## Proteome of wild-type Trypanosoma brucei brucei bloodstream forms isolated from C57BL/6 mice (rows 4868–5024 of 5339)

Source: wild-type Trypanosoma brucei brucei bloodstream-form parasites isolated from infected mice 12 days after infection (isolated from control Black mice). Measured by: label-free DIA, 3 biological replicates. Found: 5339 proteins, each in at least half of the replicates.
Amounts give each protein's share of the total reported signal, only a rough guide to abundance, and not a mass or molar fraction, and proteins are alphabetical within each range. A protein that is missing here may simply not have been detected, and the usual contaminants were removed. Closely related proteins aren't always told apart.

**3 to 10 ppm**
Acta2/Actg2, Actin, aortic smooth muscle [P62737] from Mus musculus
Ca1, Carbonic anhydrase 1 [P13634] from Mus musculus
F5, Coagulation factor V [O88783] from Mus musculus
Gpx3, Glutathione peroxidase 3 [P46412] from Mus musculus
H2bc7/H2bc14/H2bc3/…, Histone H2B type 1-F/J/L [P10853] from Mus musculus
Me1, NADP-dependent malic enzyme [P06801] from Mus musculus
Pgk1, Phosphoglycerate kinase 1 [P09411] from Mus musculus
Serpina1b, Alpha-1-antitrypsin 1-2 [P22599] from Mus musculus
Tb05.5K5.80, calcium/calmodulin-dependent protein kinase, putative [Tb05.5K5.80:mRNA-p1]
Tb10.v4.0038, DNA damage repair protein, putative, chrX additional, unordered contigs [Tb10.v4.0038:mRNA-p1]
Tb10.v4.0247, s-adenosyl-L-methionine-c-24-delta-sterol-methyl transferase a, putative [Tb10.v4.0247:mRNA-p1]
Tb11.v5.0209, Adenylate and Guanylate cyclase catalytic domain containing protein, putative [Tb927.5.285b] from Trypanosoma brucei
Tb11.v5.0372, Uncharacterized protein [Tb927.1.1310] from Trypanosoma brucei
Tb11.v5.0454, GTPase activating protein, putative [Tb11.v5.0454.1-p1]
Tb11.v5.0620, COG4 transport protein, putative [Tb11.v5.0620.1-p1]
Tb11.v5.0963, Uncharacterised ACR, YggU family COG1872, putative [Tb11.v5.0963.1-p1]
Tb11.v5.0967, F-box protein, putative [Tb11.v5.0967.1-p1]
Tb927.1.1120, ribosomal RNA-processing protein 8, putative from Trypanosoma brucei
Tb927.1.3880, Fusaric acid resistance protein-like, putative from Trypanosoma brucei
Tb927.1.3940, Uncharacterized protein from Trypanosoma brucei
Tb927.1.4400, Uncharacterized protein from Trypanosoma brucei
Tb927.1.4450, calcium-activated potassium channel, putative from Trypanosoma brucei
Tb927.1.570, Histone-lysine N-methyltransferase, H3 lysine-76 specific [Tb927.1.570:mRNA-p1]
Tb927.10.10410, DNA replication licensing factor MCM8, putative [Tb927.10.10410:mRNA-p1]
Tb927.10.10800, palmitoyl acyltransferase 2, putative [Tb927.10.10800:mRNA-p1]
Tb927.10.11190, tRNA-splicing ligase RtcB, putative [Tb927.10.11190:mRNA-p1]
Tb927.10.11220, procyclic form surface phosphoprotein [Tb927.10.11220:mRNA-p1]
Tb927.10.11670, hypothetical protein, conserved [Tb927.10.11670:mRNA-p1]
Tb927.10.12050, LSU ribosomal protein, mitochondrial, putative [Tb927.10.12050:mRNA-p1]
Tb927.10.12190, RAB-interacting protein, putative [Tb927.10.12190:mRNA-p1]
Tb927.10.13150, hypothetical protein, conserved [Tb927.10.13150:mRNA-p1]
Tb927.10.13470, PA26 p53-induced protein (sestrin), putative [Tb927.10.13470:mRNA-p1]
Tb927.10.15420, NADH dehydrogenase [ubiquinone] 1 alpha subcomplex assembly factor 5, putative [Tb927.10.15420:mRNA-p1]
Tb927.10.15510, hypothetical protein, conserved [Tb927.10.15510:mRNA-p1]
Tb927.10.16020, pre-RNA processing PIH1/Nop17, putative [Tb927.10.16020:mRNA-p1]
Tb927.10.1910, STE/STE11 serine/threonine-protein kinase, putative [Tb927.10.1910:mRNA-p1]
Tb927.10.2030, Pentatricopeptide repeat protein (PPR), putative [Tb927.10.2030:mRNA-p1]
Tb927.10.3510, tRNA pseudouridine synthase D (TruD), putative [Tb927.10.3510:mRNA-p1]
Tb927.10.3530, hypothetical protein, conserved [Tb927.10.3530:mRNA-p1]
Tb927.10.3770, predicted TPR repeat protein [Tb927.10.3770:mRNA-p1]
Tb927.10.3780, hypothetical protein, conserved [Tb927.10.3780:mRNA-p1]
Tb927.10.3800, Expression site body (ESB)-specific protein 1 [Tb927.10.3800:mRNA-p1]
Tb927.10.4070, hypothetical protein, conserved [Tb927.10.4070:mRNA-p1]
Tb927.10.4670, hypothetical protein, conserved [Tb927.10.4670:mRNA-p1]
Tb927.10.5470, hypothetical protein, conserved [Tb927.10.5470.1:mRNA-p1]
Tb927.10.630, hypothetical protein, conserved [Tb927.10.630:mRNA-p1]
Tb927.10.6600, Kinetoplastid kinetochore protein 23 [Tb927.10.6600:mRNA-p1]
Tb927.10.9980, hypothetical protein, conserved [Tb927.10.9980:mRNA-p1]
Tb927.11.1030, kinetoplastid kinetochore protein 7 [Tb927.11.1030:mRNA-p1]
Tb927.11.10630, hypothetical protein, conserved [Tb927.11.10630:mRNA-p1]
Tb927.11.10970, RWD domain/Uncharacterized protein family UPF0029, putative [Tb927.11.10970:mRNA-p1]
Tb927.11.11310, hypothetical protein, conserved [Tb927.11.11310:mRNA-p1]
Tb927.11.11780, acyl-CoA dehydrogenase, putative [Tb927.11.11780:mRNA-p1]
Tb927.11.11920, molybdenum cofactor biosynthesis protein, putative [Tb927.11.11920:mRNA-p1]
Tb927.11.12080, N-acetyl-D-glucosaminylphosphatidylinositol de-N-acetylase [Tb927.11.12080.1:mRNA-p1]
Tb927.11.12510, hypothetical protein, conserved [Tb927.11.12510:mRNA-p1]
Tb927.11.13240, RNA polymerase subunit, putative [Tb927.11.13240:mRNA-p1]
Tb927.11.13310, hypothetical protein, conserved [Tb927.11.13310:mRNA-p1]
Tb927.11.13570, hypothetical protein, conserved [Tb927.11.13570:mRNA-p1]
Tb927.11.13830, DnaJ domain containing protein, putative [Tb927.11.13830:mRNA-p1]
Tb927.11.14470, Bardet-Biedl syndrome 9 protein [Tb927.11.14470:mRNA-p1]
Tb927.11.14570, LicD family, putative [Tb927.11.14570:mRNA-p1]
Tb927.11.1460, phosphatidylinositol (3,5) kinase, putative [Tb927.11.1460:mRNA-p1]
Tb927.11.14980, mitochondrial ribosomal protein L38 [Tb927.11.14980:mRNA-p1]
Tb927.11.15050, Cation efflux family, putative [Tb927.11.15050:mRNA-p1]
Tb927.11.16170, hypothetical protein, conserved [Tb927.11.16170:mRNA-p1]
Tb927.11.16560, Nucleotide sugar transporter 2 [Tb927.11.16560:mRNA-p1]
Tb927.11.2880, kinesin, putative [Tb927.11.2880:mRNA-p1]
Tb927.11.3410, hypothetical protein, conserved [Tb927.11.3410:mRNA-p1]
Tb927.11.3580, Thiamin pyrophosphokinase, vitamin B1 binding domain containing protein, putative [Tb927.11.3580:mRNA-p1]
Tb927.11.4220, palmitoyl acyltransferase 6, putative [Tb927.11.4220:mRNA-p1]
Tb927.11.5640, hypothetical protein, conserved [Tb927.11.5640:mRNA-p1]
Tb927.11.5660, hypothetical protein, conserved [Tb927.11.5660:mRNA-p1]
Tb927.11.6150, 60Kd inner membrane protein, putative [Tb927.11.6150:mRNA-p1]
Tb927.11.6260, hypothetical protein, conserved [Tb927.11.6260:mRNA-p1]
Tb927.11.700, hypothetical protein, conserved [Tb927.11.700:mRNA-p1]
Tb927.11.7010, Calcium/calmodulin-dependent protein kinase kinase, putative [Tb927.11.7010:mRNA-p1]
Tb927.11.7540, electron-transfer-flavoprotein, alpha polypeptide, putative [Tb927.11.7540:mRNA-p1]
Tb927.11.7680, hypothetical protein, conserved [Tb927.11.7680.1-p1]
Tb927.11.7770, oxidoreductase-like protein [Tb927.11.7770:mRNA-p1]
Tb927.11.8010, DNA repair protein, putative [Tb927.11.8010:mRNA-p1]
Tb927.11.8100, Ankyrin repeats (3 copies), putative [Tb927.11.8100:mRNA-p1]
Tb927.11.8250, hypothetical protein, conserved [Tb927.11.8250:mRNA-p1]
Tb927.2.2180, ribosomal RNA processing protein 41B [Tb927.2.2180:mRNA-p1]
Tb927.2.3480, transcription elongation factor s-II, putative [Tb927.2.3480:mRNA-p1]
Tb927.2.3930, dna replication licensing factor mcm3 [Tb927.2.3930:mRNA-p1]
Tb927.2.4750, hypothetical protein, conserved [Tb927.2.4750:mRNA-p1]
Tb927.3.1610, CMGC/CLK family protein kinase, putative [Tb927.3.1610:mRNA-p1]
Tb927.3.2140, PHD finger domain protein 4 [Tb927.3.2140:mRNA-p1]
Tb927.3.2740, hypothetical protein, conserved [Tb927.3.2740:mRNA-p1]
Tb927.3.3050, kinetoplast ribosomal PPR-repeat containing protein 20 [Tb927.3.3050:mRNA-p1]
Tb927.3.4440, hypothetical protein, conserved [Tb927.3.4440:mRNA-p1]
Tb927.3.890, hypothetical protein, conserved [Tb927.3.890:mRNA-p1]
Tb927.3.920, EF-hand domain pair, putative [Tb927.3.920:mRNA-p1]
Tb927.4.1570, hypothetical protein, conserved [Tb927.4.1570:mRNA-p1]
Tb927.4.1900, Methyltransferase domain/Methyltransferase involved in Williams-Beuren syndrome, putative [Tb927.4.1900:mRNA-p1]
Tb927.4.2290, glucose transporter, putative [Tb927.4.2290:mRNA-p1]
Tb927.4.3450, mitochondrial ATP synthase subunit 8 [Tb927.4.3450:mRNA-p1]
Tb927.4.4140, hypothetical protein, conserved [Tb927.4.4140:mRNA-p1]
Tb927.4.4330, ApaH-like phosphatase ALPH2, putative [Tb927.4.4330:mRNA-p1]
Tb927.5.1330, hypothetical protein, conserved [Tb927.5.1330:mRNA-p1]
Tb927.5.1580, zinc finger CCCH domain containing protein 13 [Tb927.5.1580:mRNA-p1]
Tb927.5.1890, hypothetical protein, conserved [Tb927.5.1890:mRNA-p1]
Tb927.5.2970, suppressive immunomodulating factor [Tb927.5.2970:mRNA-p1]
Tb927.5.3050, poly(adp-ribose) polymerase [Tb927.5.3050:mRNA-p1]
Tb927.5.3870, Mitoribosomal LSU assembly factor 14 [Tb927.5.3870:mRNA-p1]
Tb927.5.820, hypothetical protein, conserved [Tb927.5.820:mRNA-p1]
Tb927.5.830, Tripartite attachment complex protein 65 [Tb927.5.830:mRNA-p1]
Tb927.5.920, rhodanese-like domain containing protein, putative [Tb927.5.920:mRNA-p1]
Tb927.6.1230, kinetoplastid-specific phospho-protein phosphatase [Tb927.6.1230:mRNA-p1]
Tb927.6.1840, Diacylglycerol kinase catalytic domain containing protein, putative [Tb927.6.1840:mRNA-p1]
Tb927.6.2570, SUMO-interacting motif-containing protein [Tb927.6.2570:mRNA-p1]
Tb927.6.2890, single strand-specific nuclease, putative [Tb927.6.2890:mRNA-p1]
Tb927.6.3260, hypothetical protein, conserved [Tb927.6.3260:mRNA-p1]
Tb927.6.3480, RNA-binding protein, putative [Tb927.6.3480:mRNA-p1]
Tb927.6.4620, hypothetical protein, conserved [Tb927.6.4620:mRNA-p1]
Tb927.7.3520, Mitochondrial pyruvate carrier 2 [Tb927.7.3520:mRNA-p1]
Tb927.7.3580, Serine/threonine-protein kinase NEK11, putative [Tb927.7.3580:mRNA-p1]
Tb927.7.4360, hypothetical protein, conserved [Tb927.7.4360:mRNA-p1]
Tb927.7.4710, Mitochondrial ribosomal protein L46 [Tb927.7.4710:mRNA-p1]
Tb927.7.5500, hypothetical protein, conserved [Tb927.7.5500:mRNA-p1]
Tb927.7.5510, hypothetical protein, conserved [Tb927.7.5510:mRNA-p1]
Tb927.7.740, chaperone protein DnaJ, putative [Tb927.7.740:mRNA-p1]
Tb927.8.1430, SSU ribosomal protein, mitochondrial, putative [Tb927.8.1430:mRNA-p1]
Tb927.8.1920, histone-lysine n-methyltransferase [Tb927.8.1920:mRNA-p1]
Tb927.8.2870, centrosomal protein CEP162-like, putative [Tb927.8.2870:mRNA-p1]
Tb927.8.3300, Mitoribosomal LSU assembly factor 12 [Tb927.8.3300:mRNA-p1]
Tb927.8.4680, Spinocerebellar ataxia type 10 protein domain containing protein, putative [Tb927.8.4680:mRNA-p1]
Tb927.8.5220, hypothetical protein, conserved [Tb927.8.5220:mRNA-p1]
Tb927.8.5530, COP9 signalosome complex subunit 5, putative [Tb927.8.5530:mRNA-p1]
Tb927.8.6530, SET domain protein 24 [Tb927.8.6530:mRNA-p1]
Tb927.8.6820, putative citrate lyase [Tb927.8.6820:mRNA-p1]
Tb927.8.6840, mismatch repair protein MLH1 [Tb927.8.6840:mRNA-p1]
Tb927.8.6960, NADH-ubiquinone oxidoreductase complex I subunit, putative [Tb927.8.6960:mRNA-p1]
Tb927.8.7000, E1-like ubiquitin-activating enzyme, putative [Tb927.8.7000:mRNA-p1]
Tb927.8.7780, hypothetical protein, conserved [Tb927.8.7780:mRNA-p1]
Tb927.9.11690, hypothetical protein, conserved [Tb927.9.11690:mRNA-p1]
Tb927.9.11750, methyltransferase domain containing protein, putative [Tb927.9.11750:mRNA-p1]
Tb927.9.11770, Fusaric acid resistance protein-like, putative [Tb927.9.11770:mRNA-p1]
Tb927.9.11930, DNA-repair protein, putative [Tb927.9.11930:mRNA-p1]
Tb927.9.12670, predicted zinc finger protein [Tb927.9.12670:mRNA-p1]
Tb927.9.12960, transporter, putative [Tb927.9.12960:mRNA-p1]
Tb927.9.13140, hypothetical protein, conserved [Tb927.9.13140:mRNA-p1]
Tb927.9.13290, hypothetical protein, conserved [Tb927.9.13290:mRNA-p1]
Tb927.9.14050, Mitoribosomal LSU assembly factor 18 [Tb927.9.14050:mRNA-p1]
Tb927.9.14290, Cytokinesis initiation factor 2 [Tb927.9.14290:mRNA-p1]
Tb927.9.1610, CDP-diacylglycerol--inositol 3-phosphatidyltransferase, putative [Tb927.9.1610:mRNA-p1]
Tb927.9.2910, histone acetyltransferase subunit NuA4, putative [Tb927.9.2910:mRNA-p1]
Tb927.9.4820, calcium/potassium channel (CAKC), putative [Tb927.9.4820:mRNA-p1]
Tb927.9.5330, Putative papain-like cysteine peptidase (DUF1796), putative [Tb927.9.5330:mRNA-p1]
Tb927.9.6910, hypothetical protein, conserved [Tb927.9.6910:mRNA-p1]
Tb927.9.7060, hypothetical protein, conserved [Tb927.9.7060:mRNA-p1]
Tb927.9.7980, hypothetical protein, conserved [Tb927.9.7980:mRNA-p1]
Tb927.9.9150, Mitoribosomal LSU assembly factor 13 [Tb927.9.9150:mRNA-p1]
Tb927.9.9220, ribonuclease P [Tb927.9.9220:mRNA-p1]
Tcp1, T-complex protein 1 subunit alpha [P11983] from Mus musculus
Tkt, Transketolase [P40142] from Mus musculus